## Habp2, Factor VII-activating protease, Mus musculus

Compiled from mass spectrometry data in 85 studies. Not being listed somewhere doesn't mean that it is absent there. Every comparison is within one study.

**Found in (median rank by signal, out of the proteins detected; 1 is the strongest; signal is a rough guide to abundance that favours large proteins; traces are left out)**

- amniotic fluid	#120 of 530 (1 study)
- synovial fluid	#260 of 2000 (1 study)
- Hoxb8-derived neutrophils	#400 of 3900 (1 study)
- ascites	#250 of 1500 (2 studies, 210 to 300)
- blood plasma	#180 of 490 (15 studies, middle half 150 to 210)
- blood serum	#190 of 430 (6 studies, 120 to 260)
- Hoxb8 progenitor cells	#700 of 4800 (1 study)
- efferent mesenteric lymph	#240 of 350 (1 study)
- urine	#640 of 2000 (1 study)
- cerebrospinal fluid	#850 of 1900 (4 studies, 700 to 1000)
- bronchoalveolar lavage fluid	#980 of 1900 (2 studies, 570 to 1400)
- reprogrammed hepatocytes	#1400 of 3800 (1 study)
- primary neurons	#2500 of 9200 (1 study)
- Paneth cells (Mus musculus with Salmonella enterica)	#1800 of 4600 (1 study)
- Paneth cells	#1900 of 4600 (1 study)
- jejunum	#2000 of 4500 (2 studies, 1600 to 2400)
- Th17 cells	#2600 of 6000 (1 study)
- AML cells	#2500 of 5600 (1 study)
- hepatocytes	#3200 of 7100 (2 studies, 2500 to 3900)
- liver	#3200 of 6900 (16 studies, middle half 2500 to 3400)
- posterior presomitic mesoderm	#3400 of 7400 (1 study)
- small intestine epithelium	#2600 of 4200 (2 studies, 1700 to 3400)
- stomach	#3600 of 8000 (2 studies, 3100 to 4100)
- subcutaneous white adipose tissue	#3400 of 6900 (2 studies, 1600 to 5100)
- spleen	#3200 of 6100 (3 studies, 1800 to 3900)
- somites	#3600 of 7500 (1 study)
- testis	#3000 of 5200 (1 study)
- kidney	#3400 of 6600 (5 studies, 1600 to 5400)
- anterior presomitic mesoderm	#3700 of 7500 (1 study)
- visceral adipose tissue	#3400 of 6400 (2 studies, 2400 to 4400)
- spermatocytes	#3700 of 7000 (1 study)
- subcutaneous adipose tissue	#4400 of 8700 (1 study)
- lung	#4400 of 8200 (4 studies, 3400 to 5900)
- round spermatids	#4100 of 7000 (1 study)
- diaphragm	#3900 of 6100 (1 study)
- thoracic aorta	#4500 of 7900 (1 study)
- Hepa 1-6 cells	#4600 of 7800 (1 study)
- brown adipose tissue	#4800 of 7900 (1 study)
- spermatogonia	#4900 of 7300 (1 study)
- pancreas	#5300 of 7900 (1 study)
- brain	#6300 of 11000 (1 study)

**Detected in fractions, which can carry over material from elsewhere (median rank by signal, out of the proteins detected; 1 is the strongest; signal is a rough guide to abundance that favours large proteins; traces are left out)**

- reprogrammed hepatocytes, culture medium	#21 of 1700 (1 study)
- AML12 cells, extracellular vesicles	#16 of 240 (1 study)
- 8661 pancreatic cancer cells, culture medium	#69 of 2600 (1 study)
- blood plasma, extracellular vesicles	#80 of 1700 (2 studies, 30 to 130)
- primary hepatocytes, culture medium	#540 of 2900 (1 study)

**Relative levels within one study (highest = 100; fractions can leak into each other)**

- liver 100, kidney 82, brain 57

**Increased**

- malaria-associated ARDS at 9 days post-infection vs uninfected control — DTT/ACN-treated serum of adult male DBA/2 mice — 6.7-fold (n=4)
- adenine-induced chronic kidney disease vs control diet, both vehicle-treated — tibial bone marrow of adult male C57BL/6JCrl mice — 1.5-fold (n=5)
- oxaliplatin (25 uM, 48 h) vs vehicle — cultured dorsal root ganglion explants of adult wild-type mice — 1.5-fold (n=4)
- microgravity vs artificial 1 g, both during spaceflight — femoral diaphysis of C57BL/6J mice flown on the International Space Station — 2.2-fold (n=5)
- 6-AN/Cys@ZIF-8 (24 h) vs untreated — mouse Hepa1-6 hepatoma cells — 2-fold (n=4)
- day 4 neutrophils vs day 0 progenitors, control cells — neutrophils differentiated from mouse Hoxb8 cells for 4 days vs mouse Hoxb8 cell-derived progenitors, before differentiation — 2-fold (n=3)
- unilateral ureteral obstruction vs sham operation — kidney of adult mice — 4.2-fold (n=5)
- ischemia-reperfusion injury vs sham, both on control diet — kidney of male mice — 1.9-fold (n=3)
- ischemia-reperfusion injury vs sham, both on methionine-deprived diet — kidney of male mice — 1.8-fold (n=3)
- CCl4 vs olive oil control — liver of male C57BL/6 mice — 1.5-fold (n=3)
- proximal tubule megalin deletion vs Cre-negative control, before cardiac arrest and CPR — 24 h urine collections from adult LRP2(fl/fl);apoE-Cre mice — 6-fold (n=2)

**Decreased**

- day 15 vs day 13 — amniotic fluid of mouse fetuses — 1.5-fold (n=3)
- day 17 vs day 15 — amniotic fluid of mouse fetuses — 2-fold (n=3)
- 5 days after Trypanosoma brucei brucei infection vs before infection, in haptoglobin-knockout mice — blood plasma of haptoglobin-knockout mice — 1.9-fold (n=4)
- malaria-associated ARDS at 7 days post-infection vs uninfected control — serum of adult male DBA/2 mice — 2-fold (n=4)
- malaria-associated ARDS at 9 days post-infection vs uninfected control — serum of adult male DBA/2 mice — 2.1-fold (n=4)
- malaria-associated ARDS at 7 days post-infection vs uninfected control — TCA/acetone-precipitated serum of adult male DBA/2 mice — 1.9-fold (n=4)
- malaria-associated ARDS at 9 days post-infection vs uninfected control — TCA/acetone-precipitated serum of adult male DBA/2 mice — 1.9-fold (n=4)
- NPLC0393 vs no NPLC0393, both with CCl4 — liver of male C57BL/6 mice — 1.6-fold (n=3)
- Ndufs4 knockout vs non-targeting control — allograft tumors of mouse melanoma cells grown in C57BL/6 mice — 1.5-fold (n=4)
- BB94 vs DMSO — conditioned medium of cultured pancreatic cancer cells derived from KPCP mouse tumors — 1.6-fold (n=3)
- zygotene vs leptotene spermatocytes — sorted male germ cells from mouse testis — 1.8-fold (n=3)

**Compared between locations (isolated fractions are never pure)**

- kidney vs brain — Mus musculus — 1.4-fold higher (n=2)
- Lgr5-high cells vs Lgr5-low cells — Mus musculus — 2.2-fold lower (n=12)
- liver vs brain — Mus musculus — 1.7-fold higher (n=2)